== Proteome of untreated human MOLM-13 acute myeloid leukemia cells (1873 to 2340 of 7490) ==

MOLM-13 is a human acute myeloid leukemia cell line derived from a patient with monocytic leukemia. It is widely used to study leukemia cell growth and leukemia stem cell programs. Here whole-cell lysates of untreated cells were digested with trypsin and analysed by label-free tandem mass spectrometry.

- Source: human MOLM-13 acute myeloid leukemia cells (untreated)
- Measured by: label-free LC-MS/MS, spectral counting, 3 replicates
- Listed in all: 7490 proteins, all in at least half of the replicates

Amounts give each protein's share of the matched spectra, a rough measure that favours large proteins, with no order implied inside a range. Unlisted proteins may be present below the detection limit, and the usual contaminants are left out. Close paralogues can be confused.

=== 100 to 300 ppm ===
- ACAA1
- AGPAT5
- ALG5
- ANAPC7
- APOO
- ARPC5L
- BTF3L4
- CASP3
- CDC123
- CELF1
- CEP170
- CHAF1A
- COPS8
- CPSF7
- CTSZ
- CUL2
- DAP3
- DARS2
- DCAF13
- DCK
- DDX10
- DNAH8
- DPM1
- DPP7
- DPP9
- EIF1AX
- EIF2B4
- EIF4A2
- EIF4G3
- EPS15
- ERH
- FAF2
- FAU
- FSIP2
- GALM
- GTF3C5
- HK1
- HOOK3
- ILK
- INPP5D
- IPO9
- IRAG2
- JMJD1C
- JPT1
- KMT2D
- LARP4
- LCP2
- LSG1
- MFAP1
- MIA2
- MROH5
- MRPL19
- MRPL4
- MRPL44
- MRPS16
- MRPS23
- MRPS25
- NAA50
- NDUFAB1
- NDUFB4
- NDUFS7
- NDUFS8
- NEK9
- NELFA
- NELFE
- NIBAN1
- NOSIP
- NT5C
- NUBP2
- NXF1
- PAFAH1B2
- PAPOLA
- PECAM1
- POLR2C
- POLR3A
- PPIG
- PPME1
- PPP1R8
- PPP2R5D
- PPP3CA
- PRPF38A
- PTOV1
- PYCR3
- RAB3D
- RABGGTA
- RFC2
- RFC5
- RILPL2
- RIPK2
- RPL35A
- RRP1
- S100A10
- SAMSN1
- SCAMP3
- SCPEP1
- SEL1L
- SEPHS1
- SF3B5
- SF3B6
- SNAP29
- SNRPB2
- SPTLC2
- SREK1
- STIM1
- TES
- THOC3
- THUMPD1
- TM9SF3
- TMEM209
- TMEM214
- TNKS1BP1
- TNPO3
- TOMM7
- TRIM16
- UBE2M
- UBLCP1
- USP11
- USP47
- USP8
- UTRN
- WDR77
- WIPF1
- XPOT
- YBX3
- ZNF326
- ZRANB2

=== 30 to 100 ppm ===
- AASDHPPT
- ACACB
- ACAD10
- ADAM10
- ADI1
- ADPGK
- AGO2
- AK3
- ANKRD17
- AP1G1
- APLP2
- ARF3
- ARHGAP35
- ARID2
- ARL6IP1
- ARMC1
- ARMT1
- ARSB
- ASPH
- ATAD5
- ATG4B
- ATP6V1H
- BABAM1
- BABAM2
- BAG5
- BCKDHA
- BCKDHB
- BDH1
- BROX
- C8orf82
- CAST
- CBFB
- CCDC51
- CCDC88A
- CD2BP2
- CD44
- CDK11B
- CDKN2AIP
- CGAS
- CHCHD3
- CHD1L
- CHMP2A
- CHMP4A
- CIAO1
- CLASP1
- CLEC11A
- CLPTM1
- CLTA
- CMAS
- CMSS1
- CNOT2
- CNOT9
- COA6
- COPS7A
- COPS7B
- COQ8A
- COTL1
- CRYBG1
- CSTF1
- CT45A1/CT45A3
- CTBP1
- CTR9
- CTSA
- CUL5
- DDX19B
- DDX52
- DENND3
- DENND4A
- DENR
- DHX29
- DHX38
- DIABLO
- DIAPH3
- DNAH1
- DNAH5
- DNAJC1
- DNPEP
- DOCK11
- DOCK5
- DOK2
- DPF2
- DRAP1
- DYNLRB1
- DYSF
- EDC3
- EDF1
- EIF2AK2
- EIF2B1
- ELP1
- EMC3
- EMD
- ENSA
- EP400
- ERLIN1
- ETFDH
- ETV6
- EXOC1
- EXOG
- EXOSC1
- EXOSC7
- FAM114A2
- FHOD1
- FLOT2
- FTL
- FTO
- GALNT1
- GBF1
- GLB1
- GMFB
- GNPDA1
- GOSR1
- GPKOW
- GRPEL1
- GTF3C4
- GYG1
- H2BC3
- HACD3
- HACL1
- HCCS
- HEATR3
- HEATR5B
- HEBP1
- HEBP2
- HELLS
- HERC2
- HERC4
- HGS
- HIBCH
- HLA-A
- HMBS
- HVCN1
- IFI35
- IKBKG
- INF2
- INTS13
- IRAK3
- IST1
- IWS1
- KGD4
- KIF22
- KIF2C
- KIFC1
- KNTC1
- LAMP1
- LAT2
- LEO1
- LPCAT2
- LPXN
- LRBA
- LRCH1
- LSM14A
- LYPLA2
- LZTFL1
- MAD1L1
- MAEA
- MCFD2
- MED1
- MED12
- MEPCE
- METTL1
- MIX23
- MLH1
- MPHOSPH8
- MRPL10
- MRPL17
- MRPL3
- MRPL50
- MRPS2
- MRPS22
- MRPS35
- MRPS5
- MRPS9
- MTAP
- MYCBP
- MYG1
- NAA25
- NBAS
- NCALD
- NCBP3
- NCK2
- NCOA2
- NDRG3
- NDUFA6
- NDUFA8
- NDUFAF2
- NDUFB10
- NDUFB8
- NFKBIB
- NGDN
- NIPSNAP2
- NIPSNAP3A
- NMD3
- NOC2L
- NOP10
- NP_001074907.1, leukocyte immunoglobulin-like receptor subfamily B member 4 isoform 2 precursor
- NP_001185808.1, ATP5J2-PTCD1 fusion protein
- NVL
- OARD1
- OGA
- OSTF1
- OVCA2
- PALM2AKAP2
- PARVG
- PBK
- PCNT
- PCYT2
- PDCL3
- PDE12
- PELP1
- PGM3
- PGRMC1
- PGRMC2
- PHAX
- PI4K2A
- PIK3R1
- PIK3R4
- PIKFYVE
- PIN4
- PLA2G4A
- POLR1D
- POLR1E
- POLR2E
- POLR2H
- PPAN
- PPHLN1
- PPP1CB
- PPP1R12A
- PPP2R1B
- PPP3R1
- PPP4R2
- PPT1
- PQBP1
- PRAG1
- PRDM15
- PREB
- PRIM2
- PRKCB
- PRPS1
- PSIP1
- PSME4
- PSMG1
- PTER
- PTPN1
- PUM1
- QDPR
- QTRT1
- RAB10
- RAB27A
- RAB6A
- RAD23A
- RALB
- RASA3
- RASGRP2
- RBBP6
- RBM8A
- RBX1
- RCL1
- RECQL
- RETSAT
- RFC3
- RHOT2
- RIOK1
- RNASEH2C
- RPIA
- RPL26/RPL26L1
- RPL29
- RPP30
- RPRD2
- RTF1
- RTF2
- RUNX1
- RYR1
- SDAD1
- SDF2L1
- SEC11A
- SEC24B
- SEPTIN6
- SETD3
- SFXN3
- SLC16A1
- SLC45A2
- SLC4A1AP
- SMAP
- SMNDC1
- SNAP23
- SPC24
- SRP9
- STK24
- STX7
- STX8
- SUMO1
- SUZ12
- SYNE3
- TACC1
- TAF15
- TAF4
- THEM6
- THOC5
- TIPRL
- TKFC
- TMED2
- TMEM126A
- TMEM30A
- TMX4
- TNRC18
- TNS3
- TOE1
- TONSL
- TP53BP1
- TPRKB
- TRIP11
- TRMT112
- TRNT1
- TSN
- TTI1
- TUBB4A
- TUBGCP2
- TXLNA
- TXNDC9
- UBA5
- UBE3A
- UBE4A
- UBXN7
- UFD1
- UFM1
- UPF3B
- USP19
- USP24
- VPS11
- VPS29
- VPS51
- WASF2
- WDR11
- WDR18
- WDR26
- XPO4
- ZC3H11A
- ZCCHC8
- ZMYM3
- ZMYND8
- ZNF622
- ZW10